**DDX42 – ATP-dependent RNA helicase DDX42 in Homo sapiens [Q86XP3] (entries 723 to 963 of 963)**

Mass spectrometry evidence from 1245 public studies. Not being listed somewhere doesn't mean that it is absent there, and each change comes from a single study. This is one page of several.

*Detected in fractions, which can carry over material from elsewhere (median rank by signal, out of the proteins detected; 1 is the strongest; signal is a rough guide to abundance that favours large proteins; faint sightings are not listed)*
- fibroblasts, nucleus (Homo sapiens with Murine respirovirus): no. 310 of 6600 (1 study)
- Jurkat cells, nucleus: no. 190 of 1900 (1 study)
- U2OS cells, nucleus: no. 260 of 3100 (1 study)
- HEK293F cells, nucleus: no. 390 of 5100 (1 study)
- KBM-7 cells, chromatin: no. 330 of 3200 (1 study)
- BEAS-2B cells, nucleus: no. 360 of 3600 (1 study)
- NCI-H358 cells in decellularized lung scaffold, extracellular matrix extract (Homo sapiens with Rattus norvegicus): no. 380 of 3000 (1 study)
- HEK293 cells, chromatin: no. 470 of 4500 (1 study)
- HCT116 cells, nucleoli: no. 230 of 970 (1 study)
- SU-DHL-5 cells, chromatin: no. 440 of 3400 (1 study)
- REH cells, nucleus: no. 290 of 1400 (1 study)
- HAP1 cells, nucleus: no. 380 of 2400 (1 study)
- RPE1 cells, chromatin: no. 540 of 4600 (1 study)
- K562 cells, NP-40-soluble fraction: no. 590 of 5400 (1 study)
- HEK293 cells, nucleoplasm: no. 510 of 3700 (2 studies, 460 to 560)
- HEK293 cells, soluble fraction: no. 580 of 4300 (1 study)
- Huh7 cells, cytoplasm: no. 680 of 5700 (1 study)
- colorectal cancer cell lines, culture medium: no. 600 of 4100 (1 study)
- pancreatic cancer cell lines, culture medium: no. 610 of 4100 (1 study)
- MDA-MB-231 cells, nucleus: no. 650 of 4600 (1 study)
- HD-MB03 cells, nucleus: no. 450 of 2200 (1 study)
- H1299 cells, nuclear inclusions: no. 580 of 3300 (1 study)
- naive pluripotent stem cells, chromatin: no. 760 of 5600 (1 study)
- N/TERT keratinocytes, cell surface: no. 560 of 2800 (1 study)
- HCT116 cells, nucleus: no. 590 of 3100 (4 studies, 240 to 680)
- HEK293 cells, Sarkosyl-soluble fraction: no. 620 of 3300 (1 study)
- cancer-associated fibroblasts, culture medium: no. 690 of 4100 (1 study)
- MCF7 cells, extracellular vesicles: no. 560 of 2600 (1 study)
- lung cancer cell lines, culture medium: no. 740 of 4100 (1 study)
- brain microvascular endothelial cells, extracellular vesicles: no. 630 of 2900 (1 study)
- foreskin fibroblasts, nucleus: no. 840 of 4500 (1 study)
- HCT116 cells, cytoplasm: no. 690 of 3000 (2 studies, 600 to 780)
- HBEC34-KT cells, culture medium: no. 950 of 5000 (1 study)
- HCT116 cells, culture medium: no. 680 of 2500 (1 study)
- PC-3 cells, membranes: no. 930 of 4600 (1 study)
- C-33 A cells, cytoplasm: no. 660 of 2300 (1 study)
- MDA-MB-231 cells, culture medium: no. 720 of 2700 (1 study)
- rhabdomyosarcoma cells, membranes: no. 950 of 4500 (1 study)
- HEK293T cells, FUS droplets: no. 710 of 2400 (1 study)
- kidney organoids, cellular fraction: no. 970 of 4100 (1 study)
- BLaER1 cells, chromatin: no. 1200 of 4800 (1 study)
- angular gyrus, sarkosyl-insoluble fraction: no. 1600 of 7500 (1 study)
- IMR-90 cells, soluble fraction: no. 1600 of 7100 (1 study)
- fibroblasts, cytosol (Homo sapiens with Murine respirovirus): no. 1500 of 5900 (1 study)
- fibroblasts, cytosol: no. 1600 of 6100 (1 study)
- HEK293F cells, cytoplasm: no. 1700 of 5700 (1 study)
- LS1034 cells, culture medium: no. 1700 of 5700 (1 study)
- foreskin fibroblasts, cytoplasm: no. 1700 of 5900 (1 study)
- engineered vascular tissue, ECM-enriched extract (guanidine): no. 2000 of 7800 (1 study)
- HEK293T cells, microsomes: no. 1800 of 6400 (1 study)
- fibroblasts, organelles: no. 1900 of 6700 (1 study)

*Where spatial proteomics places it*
- nucleus: U2OS cells, NCI-H1568 cells, NCI-H1975 cells, NCI-H2009 cells, NCI-H727 cells, Flp-In 293 cells, HEK293 cells, SGBS adipocytes, SGBS preadipocytes, THP-1 cells, HCT116 cells

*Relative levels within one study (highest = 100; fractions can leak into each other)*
- RERF-LC-KJ cells 100, PC-3 cells 97, ABC-1 cells 7
- OCI-AML3 cells 100, RS4;11 cells 92, SIG-M5 cells 91, SET-2 cells 88, down to HL-60 cells 26
- 2102Ep cells 100, embryonic stem cells 87, foreskin fibroblasts 40
- fractions of trophectoderm stem cells: whole 100, nanovesicles 46
- HCT116 cells 100, U2OS cells 61, HEK293T cells 57, RPE1 cells 52
- MIA PaCa-2 cells 100, HPAC cells 93, SW1990 cells 80, Panc 10.05 cells 66, down to PANC-1 cells 39
- NCI-H23 cells culture medium 100, NCI-H1975 cells culture medium 52, NCI-H1437 cells culture medium 48
- fractions of neural stem cells: nucleus 100, whole 33, cytosol 24
- fractions of HEK293T cells: whole 100, microsomes 64, SEC61b-positive ER membrane vesicles 53
- fractions of MDA-MB-231 cells: large extracellular vesicles 100, small extracellular vesicles 29, blebbisomes 19, motile vesicles 12

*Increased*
- triple-negative breast tumor vs matched adjacent non-tumor tissue — surgically resected breast tissue from patients with triple-negative breast cancer — 1.5× (n=9)
- serum-free substitute vs fetal bovine serum at seeding, 2 weeks culture — 3D spheroids of primary human hepatocytes — quantified only in Serum-free week 2 (n=4)
- 25 µM mitragynine (24 h) vs DMSO vehicle — human HT-29 colorectal adenocarcinoma cells — 2.1× (n=5)
- 50 µM mitragynine (24 h) vs DMSO vehicle — human HT-29 colorectal adenocarcinoma cells — 1.7× (n=5)
- iPSC 201B7 vs parental dermal fibroblasts — human induced pluripotent stem cells 201B7 vs human dermal fibroblasts HDF1388 in culture — 4.8× (n=3)
- JC polyomavirus infection (day 14) vs mock infection — small extracellular vesicles from the supernatant of human iPSC-derived astrocytes — 2.6× (n=4)
- JC polyomavirus infection (day 21) vs mock infection — small extracellular vesicles from the supernatant of human iPSC-derived astrocytes — 2.7× (n=4)
- hepatocellular carcinoma tumor vs adjacent non-tumor tissue — liver tissue from patients with hepatocellular carcinoma — 2.3× (n=124)
- lymphocyte-rich hepatocellular carcinoma vs adjacent normal tissue — formalin-fixed paraffin-embedded liver tissue from patients with hepatocellular carcinoma — 2.6× (n=13)
- LNCaP prostate cancer cells vs benign RWPE-1 cells, both in MEM — human LNCaP prostate cancer cells vs human RWPE-1 benign prostate epithelial cells — 1.8× (n=3)
- doxycycline-induced expanded PABPN1 (Ala16) vs vehicle — cytosolic fraction of human MB135 myoblasts with inducible PABPN1 Ala16 — 1.5× (n=3)
- NPC1 knockout vs wild type — human MNT-1 melanoma cells — 1.9× (n=3)
- 100 nM crenolanib vs DMSO control — extracellular vesicles secreted by human MOLM-14 acute myeloid leukemia cells — 1.5× (n=3)
- 10 nM crenolanib plus 50 nM HPI-1 vs DMSO control — extracellular vesicles secreted by human MOLM-14 acute myeloid leukemia cells — 1.4× (n=3)
- acinar cell carcinoma vs normal — formalin-fixed paraffin-embedded pancreas tissue from people — 3.7× (n=9)
- pancreatoblastoma vs normal — formalin-fixed paraffin-embedded pancreas tissue from people — 4.8× (n=9)
- pancreatic ductal adenocarcinoma vs normal — formalin-fixed paraffin-embedded pancreas tissue from people — 2.2× (n=9)
- cisplatin-induced drug-resistant cells vs parental — single human PC3 prostate cancer cells — 2.8× (n=72)
- SW620 vs SW480 cells — human SW620 colorectal adenocarcinoma cells vs human SW480 colorectal adenocarcinoma cells — 1.5× (n=3)
- TNF plus cycloheximide (24 h) vs before treatment — culture supernatant of human THP-1 cells — 5× (n=4)
- TNF plus Smac mimetic plus IDN-6556 (7 h) vs untreated — culture supernatant of human U937 cells — quantified only in necroptosis 7h (n=4)

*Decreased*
- cortical organoids (IDMA medium) vs undifferentiated iPSCs — 10-week cortical organoids differentiated from human induced pluripotent stem cells vs human induced pluripotent stem cells (UCLiOO017-A-1 line) — 2.8× (n=3)
- cortical organoids (BrainPhys medium) vs undifferentiated iPSCs — 10-week cortical organoids differentiated from human induced pluripotent stem cells vs human induced pluripotent stem cells (UCLiOO017-A-1 line) — 10× (n=3)
- 90 days of differentiation vs undifferentiated stem cells — human neocortex-derived neuroepithelial stem cell cultures — 1.6× (n=3)
- 3D bioreactor vs 2D plate culture, supermeres — conditioned medium of human DiFi colorectal cancer cells — quantified only in Supermere 2D (n=3)
- cysteine-free medium vs complete medium (24 h) — human HEK293T cells — 1.8× (n=4)
- day 12 of hepatogenic differentiation vs day 0 undifferentiated — human induced pluripotent stem cells undergoing hepatogenic differentiation — 2.7× (n=4)
- day 12 of HC3X differentiation vs day 0 undifferentiated — human induced pluripotent stem cells undergoing hepatogenic differentiation — 3.5× (n=4)
- day 20 of HC3X differentiation vs day 0 undifferentiated — human induced pluripotent stem cells undergoing hepatogenic differentiation — 5.5× (n=4)
- ionizing radiation-induced senescence vs proliferating cells — human hTERT RPE-1 retinal pigment epithelial cells — 2× (n=4)
- day 7 vs day 0 of differentiation — human imBMEP-A immortalized bone marrow erythroid progenitor cells — 3.1× (n=8)
- induced hepatocytes vs iPSCs, both control — induced hepatocytes differentiated from human iPSCs in culture vs human induced pluripotent stem cells — 1.6× (n=5)
- Ngn2-induced neurons (18 days) vs hiPSCs — human hiPSC-derived Ngn2-induced neurons vs human hiPSCs — 3.1× (n=2)
- 9 days of differentiation vs undifferentiated iPSCs — human iPSC-derived NGN2-induced glial-free excitatory neurons (igNeurons) differentiated from iPSCs — 2× (n=3)
- day 40 neurons vs undifferentiated iPSCs — human iPSC-derived NGN2-induced glial-free excitatory neurons (igNeurons) differentiated from iPSCs — 6.1× (n=3)
- day 7 of neuronal induction vs undifferentiated iPSCs — human iPSC-derived cells carrying doxycycline-inducible NGN2, cultured feeder-free — 2.4× (n=3)
- day 14 of neuronal induction vs undifferentiated iPSCs — human iPSC-derived cells carrying doxycycline-inducible NGN2, cultured feeder-free — 2.8× (n=3)
- day 60 vs day 5 of maturation, wild type — human iPSC-derived cardiomyocytes — 4.3× (n=3)
- day 60 vs day 5 of maturation, cTnC D65A mutant — human iPSC-derived cardiomyocytes — 3.2× (n=3)
- day 17 of differentiation vs day 0 — human induced pluripotent stem cells differentiated into keratinocytes in culture — 1.7× (n=5)
- day 7 of neuronal differentiation vs undifferentiated iPSCs — human KOLF2.1J iPSCs differentiated into neurons in culture — 1.7× (n=5)
- day 10 of neuronal differentiation vs undifferentiated iPSCs — human KOLF2.1J iPSCs differentiated into neurons in culture — 2× (n=5)
- day 14 of neuronal differentiation vs undifferentiated iPSCs — human KOLF2.1J iPSCs differentiated into neurons in culture — 2.5× (n=5)
- day 21 of neuronal differentiation vs undifferentiated iPSCs — human KOLF2.1J iPSCs differentiated into neurons in culture — 3.2× (n=5)
- day 28 of neuronal differentiation vs undifferentiated iPSCs — human KOLF2.1J iPSCs differentiated into neurons in culture — 3.1× (n=5)
- day 11 of differentiation vs day 0 iPSCs — human Ff-I01 iPSCs differentiated into hepatocyte-like cells in 2D culture — 1.5× (n=3)
- day 13 of differentiation vs day 0 iPSCs — human Ff-I01 iPSCs differentiated into hepatocyte-like cells in 2D culture — 1.7× (n=3)
- day 17 of differentiation vs day 0 iPSCs — human Ff-I01 iPSCs differentiated into hepatocyte-like cells in 2D culture — 2.7× (n=2)
- day 21 of differentiation vs day 0 iPSCs — human Ff-I01 iPSCs differentiated into hepatocyte-like cells in 2D culture — 2.7× (n=3)
- heat shock (0 h recovery) vs mock shock — NP-40-soluble proteins of human K562 cells — 1.9× (n=3)
- heat shock (1 h recovery) vs mock shock — NP-40-soluble proteins of human K562 cells — 1.5× (n=3)
- heat shock (2 h recovery) vs mock shock — NP-40-soluble proteins of human K562 cells — 1.5× (n=3)
- heat shock (3 h recovery) vs mock shock — NP-40-soluble proteins of human K562 cells — 1.3× (n=3)
- RUNX1 depletion vs control — RNA-crosslinked protein interphase (OOPS) from human KU812 cells — 1.5× (n=3)
- palbociclib (7 days) vs DMSO, in serum-containing medium — human MDA-MB-231 breast cancer cells — 1.6× (n=2)
- palbociclib (7 days) vs DMSO, serum-free medium for the last 24 h — human MDA-MB-231 breast cancer cells — 1.4× (n=3)
- radioresistant vs parental (radiosensitive) — human MDA-MB-231 triple-negative breast cancer cells — 1.6× (n=3)
- formalin-fixed paraffin-embedded vs fresh frozen preservation — WHO grade I meningioma tumour tissue from patients — 1.9× (n=8)
- wheldone (1 µM, 24 h) vs DMSO — human OV231 ovarian cancer cells — 1.6× (n=3)
- day 8 vs day 0 of neuronal induction, 2D culture — human ReNcell neural stem cells differentiated into neurons — 1.6× (n=2)
- day 18 vs day 0 of neuronal induction, 2D culture — human ReNcell neural stem cells differentiated into neurons — 1.6× (n=2)
- day 3 vs day 0 of neuronal induction, 3D culture — human ReNcell neural stem cells differentiated into neurons — 1.3× (n=2)
- day 8 vs day 0 of neuronal induction, 3D culture — human ReNcell neural stem cells differentiated into neurons — 1.7× (n=2)
- day 18 vs day 0 of neuronal induction, 3D culture — human ReNcell neural stem cells differentiated into neurons — 2.3× (n=2)
- aging vs control — human WI-38 fibroblast cells — 1.7×

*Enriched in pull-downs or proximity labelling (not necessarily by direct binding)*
- CAR-BirA BioID vs control construct — streptavidin pull-downs from human 16HBE bronchial epithelial cells — quantified only in CAR-BirA (n=4)
- GFP-USP11(C318S) pull-down vs GFP alone — anti-GFP pull-downs from human 293 cells — quantified only in USP11 C318S (n=3)
- ARNTL pull-down vs IgG, enzalutamide-resistant 42D cells — RIME pull-downs from human 42D enzalutamide-resistant prostate cancer cells — 4.1× (n=4)
- 10 µM EdU vs no EdU — EdU-labelled chromatin pull-downs from human cultured cells — quantified only in 10 µM EdU (n=3)
- 1 µM EdU vs no EdU — EdU-labelled chromatin pull-downs from human cultured cells — quantified only in 1 µM EdU (n=3)
- DHX15 pull-down vs control IgG — immunoprecipitates from cultured human cells carrying a control Renilla sgRNA — 6.7× (n=3)
- XIST RNA FISH+ labeling vs control — streptavidin pull-downs of biotinylated proteins from fixed human cultured cells — 2.3× (n=3)
- anti-RBPMS pull-down vs IgG control — immunoprecipitates from human embryonic stem cells — quantified only in RBPMS IP (n=3)
- ADAR1 p150 EAA mutant bait vs GFP control bait, no interferon — tagged-bait pull-downs from human Flp-In T-REx 293 cells — 2.6× (n=3)
- RNA1.2 sense probe vs antisense probe — lncRNA RAP-MS pull-downs from human foreskin fibroblasts lytically infected with HCMV Toledo — quantified only in RNA1.2 sense (n=2)
- RNA4.9 sense probe vs antisense probe — lncRNA RAP-MS pull-downs from human foreskin fibroblasts lytically infected with HCMV Toledo — quantified only in RNA4.9 sense (n=2)
- GSE1-V5 pull-down vs untagged control pull-down, both etoposide-treated — anti-V5 pull-downs from human HAP1 cells — 2.4× (n=3)
- RBM42-APEX2 pull-down vs parental control without APEX2, untreated — streptavidin pull-downs of biotinylated nuclear proteins from human HCT116 cells — 61× (n=3)
- EdU-biotin nascent DNA pull-down vs no biotin-azide control — nascent DNA iPOND pull-downs from human HCT116 cells — quantified only in untreated (n=3)
- P44L HA-N-MYC pull-down vs control pull-down — anti-HA pull-downs from human HEK293 cells — 2.9× (n=2)
- EYA4-APEX vs cytosolic APEX — APEX proximity-labelling streptavidin pull-downs from human HEK293 cells expressing mu-opioid receptor — 13× (n=3)
- full-length RNPS1-TurboID vs NLS-TurboID control — streptavidin pull-downs of biotinylated proteins from human HEK293 Flp-In T-REx cells expressing FLAG-TurboID constructs — 3.5× (n=4)
- full-length RNPS1-UltraID vs NLS-UltraID control — streptavidin pull-downs of biotinylated proteins from human HEK293 Flp-In T-REx cells expressing Myc-UltraID constructs — quantified only in RNPS1 full-length (n=4)
- BioID2-RPA1 pull-down vs parental cells without bait, untreated — streptavidin pull-downs of biotinylated proteins from human HEK293 Flp-In T-REx cells — quantified only in RPA1 untreated (n=3)
- BioID2-RPA3 pull-down vs parental cells without bait, untreated — streptavidin pull-downs of biotinylated proteins from human HEK293 Flp-In T-REx cells — quantified only in RPA3 untreated (n=3)
- EHMT2-BirA*Flag pull-down vs BirA*Flag alone — streptavidin pull-downs from human HEK293 cells — 5.5× (n=3)
- tLT330-BirA*Flag pull-down vs BirA*Flag alone — streptavidin pull-downs from human HEK293 cells — 3.7× (n=3)
- alkyne probe ABP816 pull-down vs DMSO — streptavidin pull-downs of probe-labelled HEK293 cell lysate — quantified only in Probe ABP816 (n=3)
- ZBTB11-GFP pull-down vs GFP alone — anti-GFP chromatin pull-downs from human HEK293T cells with doxycycline-induced GFP-tagged protein — quantified only in ZBTB11-GFP (n=2)
- ZBTB7A-GFP pull-down vs GFP alone — anti-GFP chromatin pull-downs from human HEK293T cells with doxycycline-induced GFP-tagged protein — quantified only in ZBTB7A-GFP (n=2)
- PSMA4-BirA* pull-down vs BirA* alone — streptavidin pull-downs from human HEK293T (Flp-In T-REx 293) cells with tetracycline-induced expression of the biotin ligase BirA*, grown with biotin — 3× (n=4)
- APEX2-lamin A fusion vs free APEX2 — streptavidin pull-downs of biotinylated proteins from live human HEK293T cells expressing APEX2 constructs — 2.4× (n=4)
- ARNTL pull-down vs IgG, cells in FBS — RIME pull-downs from human LNCaP prostate cancer cells — 2.4× (n=4)
- ARNTL pull-down vs IgG, cells treated with enzalutamide for 48 h — RIME pull-downs from human LNCaP prostate cancer cells — 2.5× (n=4)
- ERα-Flag BAR without doxycycline vs with doxycycline (ERα-Flag silenced) — anti-Flag BAR pull-downs from human MCF7-Tet-Off cells with inducible ERα-Flag — 11× (n=3)
- ERα BAR vs no-primary-antibody control — BAR pull-downs from human MCF7 cells — 13× (n=3)
- TRIM24 pull-down vs IgG — RIME pull-downs from human MCF-7 cells — 12× (n=4)
- ERα pull-down vs IgG, both DMSO-treated — RIME pull-downs from human MCF-7 cells — 130× (n=4)
- ERα pull-down vs IgG, both dTRIM24-treated — RIME pull-downs from human MCF-7 cells — 380× (n=4)
- anti-ER pull-down vs rabbit IgG, both DMSO-treated — RIME pull-downs from human MCF7 cells — 49× (n=4)
- anti-ER pull-down vs rabbit IgG, both Nutlin-treated — RIME pull-downs from human MCF7 cells — 61× (n=4)
- SRSF7-GFP pull-down vs GFP alone, both with DMSO-free untreated cells — anti-GFP pull-downs from human MDA-MB-231 cells expressing SRSF7-GFP vs anti-GFP pull-downs from human MDA-MB-231 cells expressing GFP — 14× (n=4)
- IFNAR2-TurboID vs Lyn11-GFP-TurboID, no IFN-α2 — streptavidin pull-downs of biotinylated proteins from human MRC-5/hTERT lung fibroblasts expressing TurboID fusions — quantified only in IFNAR2 0 min (n=3)
- IFNAR2-TurboID vs Lyn11-GFP-TurboID, both with IFN-α2 for 20 min — streptavidin pull-downs of biotinylated proteins from human MRC-5/hTERT lung fibroblasts expressing TurboID fusions — quantified only in IFNAR2 20 min (n=3)
- IFNAR2-TurboID vs Lyn11-GFP-TurboID, both with IFN-α2 for 60 min — streptavidin pull-downs of biotinylated proteins from human MRC-5/hTERT lung fibroblasts expressing TurboID fusions — quantified only in IFNAR2 60 min (n=3)
- IRF9-TurboID vs TurboID-GFP, both with IFN-α2 for 120 min — streptavidin pull-downs of biotinylated proteins from human MRC-5/hTERT lung fibroblasts expressing TurboID fusions — 3× (n=3)
- anti-PCGF6 pull-down vs rabbit IgG, DMSO-treated cells — RIME pull-downs from human OCI-Ly7 lymphoma cells — 4.2× (n=4)
- CHD1 pull-down vs IgG control — anti-CHD1 RIME pull-downs of cross-linked chromatin from human prostate cancer cells vs anti-IgG RIME pull-downs of cross-linked chromatin from human prostate cancer cells — quantified only in CHD1 IP (n=2)
- poly(I:C) vs poly(C) — nucleic acid affinity pull-downs from lysates of human THP-1 cells — 16× (n=4)
- TurboID-PML wild type vs TurboID alone — streptavidin pull-downs from human U2OS cell lines stably expressing TurboID constructs — quantified only in PML WT (n=3)
- TurboID-PML 3MAS mutant vs TurboID alone — streptavidin pull-downs from human U2OS cell lines stably expressing TurboID constructs — quantified only in PML 3MAS (n=3)
- TurboID-TAp53β pull-down vs TurboID alone — streptavidin pull-downs from human U2OS Flp-In T-REx cells expressing TurboID fusions, induced with tetracycline for 24 h — 7.5× (n=3)
- TurboID-TAp53γ pull-down vs TurboID alone — streptavidin pull-downs from human U2OS Flp-In T-REx cells expressing TurboID fusions, induced with tetracycline for 24 h — 2.8× (n=3)
- TurboID-Δ133p53α pull-down vs TurboID alone — streptavidin pull-downs from human U2OS Flp-In T-REx cells expressing TurboID fusions, induced with tetracycline for 24 h — 6× (n=3)
- TurboID-Δ133p53β pull-down vs TurboID alone — streptavidin pull-downs from human U2OS Flp-In T-REx cells expressing TurboID fusions, induced with tetracycline for 24 h — 4.3× (n=3)
- TurboID-Δ40p53α pull-down vs TurboID alone — streptavidin pull-downs from human U2OS Flp-In T-REx cells expressing TurboID fusions, induced with tetracycline for 24 h — 10× (n=3)

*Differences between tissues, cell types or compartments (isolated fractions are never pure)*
- embryonal carcinoma cells vs foreskin fibroblasts — Homo sapiens — 2.6× higher (n=3)
- nucleus vs cytosol, resting cells — Homo sapiens CD4+ T cells — 3.4× higher (n=3)
- nucleus vs cytoplasm in mock-infected cells — Homo sapiens cultured cells — 11× higher (n=4)
- supermeres vs extracellular vesicle pellet, 2D culture — conditioned medium of human DiFi colorectal cancer cells — quantified only in Supermere 2D (n=3)
- embryonic stem cells vs foreskin fibroblasts — Homo sapiens — 2.1× higher (n=3)
- fibroblasts vs iPSCs — Homo sapiens — 1.3× lower (n=3)
- foreskin fibroblasts vs H9 embryonic stem cells — Homo sapiens — 1.3× lower (n=3)
- foreskin fibroblasts vs HS980 embryonic stem cells — Homo sapiens — 1.4× lower (n=3)
- nuclear vs cytoplasmic fraction, mock-infected — Homo sapiens foreskin fibroblasts — 2.9× higher (n=3)
- nuclear fraction vs cytoplasmic fraction — Homo sapiens HEK293F cells — 6.7× higher (n=4)
- microsomes vs cell lysate — human HEK293T cells expressing cleavable epitope-tagged REEP5 — 1.5× lower (n=3)
- microsomes vs cell lysate — human HEK293T cells expressing cleavable epitope-tagged SEC61b — 1.6× lower (n=3)
- HepG2 cells vs PH5CH hepatocytes — Homo sapiens — 1.5× higher (n=3)
- HUVECs vs iPSCs — Homo sapiens — 1.8× lower (n=3)
- neurites vs somata, wild-type ZNF804A — Homo sapiens iPSC-derived cortical neurons — 2.4× lower (n=5)
- 100,000 g pellet vs 10,000 g pellet — extracellular vesicles from conditioned medium of human Jurkat cells — 3.8× lower (n=3)
- KURAMOCHI vs NIHOVCAR3 cells — Homo sapiens — 1.8× lower (n=6)
- CD44-negative GLAST-negative oligodendrocyte-like cells vs CD44-positive GLAST-positive astrocyte-like cells — sorted cells of the IDH1-mutant astrocytoma-derived line LGG275 after growth factor withdrawal — 1.8× higher (n=3)
- liver sinusoidal endothelial cells vs hepatocytes — Homo sapiens — 3.8× higher (n=3)
- MoVes vs small EVs — extracellular vesicles from human MDA-MB-231 breast cancer cells — 2.4× lower (n=3)
- nucleus vs whole cell input — human neural stem cells — 2.8× higher (n=4)
- nucleus vs cytosol — human neural stem cells — 3.6× higher (n=4)
- stroma vs tumor epithelium — Homo sapiens — 4.1× lower (n=15)
- small extracellular vesicles vs cell lysate — human SW480 colorectal cancer cells — quantified only in SW480 lysate (n=3)
- small membrane-bound remnants vs cell lysate — human SW620 colorectal cancer cells — quantified only in SW620 lysate (n=3)
- extruded nanovesicles vs whole cell lysate — Homo sapiens trophectoderm stem cells — 2.5× lower (n=5)

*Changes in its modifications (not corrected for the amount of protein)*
- K25 acetylation (Q86XP3): KANSL2 knockout vs wild type — human JJN3 multiple myeloma cells — 1.5× higher (n=4)
- K298 acetylation (Q86XP3): HDAC3 knockout with catalytically inactive HDAC3 vs wild type — human HAP1 cells — 1.3× higher (n=3)
- K5 acetylation (Q86XP3): KANSL2 knockout vs wild type — human JJN3 multiple myeloma cells — 1.7× higher (n=4)
- K61 acetylation (Q86XP3): MS-275 (3 µM, 24 h) vs untreated — human HAP1 cells — 1.4× higher (n=3)
- K700 acetylation (Q86XP3): HDAC3 knockout with catalytically inactive HDAC3 vs wild type — human HAP1 cells — 2.1× higher (n=3)
- S104 phosphorylation (Q86XP3): 2 µM rosiglitazone vs solvent control — differentiated human SGBS adipocytes at day 12 — quantified only in solvent (n=4)
- S109 phosphorylation (Q86XP3): okadaic acid vs untreated — human retinal pigment epithelial cells — 1.3× lower (n=3)
- S109 phosphorylation (Q86XP3): 2 µM rosiglitazone vs solvent control — differentiated human SGBS adipocytes at day 12 — quantified only in solvent (n=4)
- S109 and/or S111 phosphorylation (Q86XP3): CT45 siRNA vs control siRNA, untreated — human 59M ovarian cancer cells — 1.8× lower (n=4)
- S109 and/or S111 phosphorylation (Q86XP3): 10 µM ALGERNON (72 h) vs untreated — human U251 glioblastoma cells — 2.6× lower (n=4)
- S111 phosphorylation (Q86XP3): okadaic acid vs untreated — human retinal pigment epithelial cells — 1.3× lower (n=3)
- S111 phosphorylation (Q86XP3): 2 µM rosiglitazone vs solvent control — differentiated human SGBS adipocytes at day 12 — quantified only in solvent (n=4)
- S185 phosphorylation (Q86XP3): cisplatin for 24 h vs untreated, V5 control cells — human OVCAR5 ovarian cancer cells — 1.5× lower (n=4)
- S635 phosphorylation (A0A0A0MSJ0): SCF (8 min) vs untreated — human skin-derived mast cells cultured from skin — 5.8× higher (n=3)
- S635 phosphorylation (A0A0A0MSJ0): SCF (30 min) vs untreated — human skin-derived mast cells cultured from skin — 4.4× higher (n=3)
- S635 phosphorylation (A0A0A0MSJ0): SCF (8 min) vs untreated — human skin-derived mast cells cultured from foreskin tissue — 5.8× higher (n=3)
- S635 phosphorylation (A0A0A0MSJ0): SCF (30 min) vs untreated — human skin-derived mast cells cultured from foreskin tissue — 4.4× higher (n=3)
- S751 phosphorylation (Q86XP3): 10% serum (10 min) vs untreated — human cardiac myocytes (HCM) in culture — 79× lower (n=4)
- S754 phosphorylation (Q86XP3): 10% serum (10 min) vs untreated — human BT-474 cells — 1.8× higher (n=4)
- S754 phosphorylation (Q86XP3): 10% serum (10 min) vs untreated — human cardiac myocytes (HCM) in culture — 4× higher (n=4)
- S754 phosphorylation (Q86XP3): 10% serum (10 min) vs untreated — human DLD-1 cells — 2.5× higher (n=4)
- S754 phosphorylation (Q86XP3): 10% serum (10 min) vs untreated — human HaCaT cells — 2.1× higher (n=4)
- S754 phosphorylation (Q86XP3): overnight delay vs direct processing, both snap-frozen — mononuclear cells from acute myeloid leukemia patient blood, snap-frozen — 6.6× higher (n=2)
- S754 phosphorylation (Q86XP3): 10% serum (10 min) vs untreated — human MIA PaCa-2 cells — 1.6× higher (n=4)
- S754 phosphorylation (Q86XP3): LB-100 (4 µM, 12 h) vs untreated — human SW-480 colorectal adenocarcinoma cells — 1.6× higher (n=4)
- S754 phosphorylation (Q86XP3): lipid-tethered Siglec-9 glycopolypeptide vs vehicle, both with LPS for 5 min — CMAS knockout THP-1 macrophages stimulated with LPS — 2.2× higher (n=3)
- S803 phosphorylation (Q86XP3): vvDD-IL2 vaccinia virus infection vs mock — human PANC-1 pancreatic carcinoma cells — 1.4× higher (n=4)
- S816 phosphorylation (Q86XP3): USP7 inhibitor (2 h) vs untreated — human retinal pigment epithelial cells — 2× higher (n=3)
- S816 phosphorylation (Q86XP3): USP7 inhibitor (4 h) vs untreated — human retinal pigment epithelial cells — 2.9× higher (n=2)
- S816 phosphorylation (Q86XP3): okadaic acid vs untreated — human retinal pigment epithelial cells — 2.9× higher (n=3)
- S87 phosphorylation (A0A0A0MSJ0): SCF (30 min) vs untreated — human skin-derived mast cells cultured from skin — quantified only in SCF 30 min (n=3)
- S87 phosphorylation (A0A0A0MSJ0): SCF (30 min) vs untreated — human skin-derived mast cells cultured from foreskin tissue — quantified only in SCF 30 min (n=3)
- S96 phosphorylation (Q86XP3): okadaic acid vs untreated — human retinal pigment epithelial cells — 1.5× lower (n=3)
- S96 phosphorylation (Q86XP3): LB-100 (4 µM, 12 h) vs untreated — human SW-480 colorectal adenocarcinoma cells — 1.9× lower (n=4)
- T169 phosphorylation (Q86XP3): MitoQ vs untreated — human BE(2)-C MYCN-amplified neuroblastoma cells — quantified only in MitoQ (n=3)
- Y183 phosphorylation (Q86XP3): RICTOR shRNA vs scrambled shRNA, both not irradiated — human ACHN kidney cancer cells with RICTOR shRNA vs human ACHN kidney cancer cells with scrambled shRNA — 75× higher (n=4)
- Y682 phosphorylation (Q86XP3): regorafenib, selumetinib, vemurafenib and GDC-0994 combination vs vehicle — human SW620 colorectal carcinoma cells — 2.1× higher (n=2)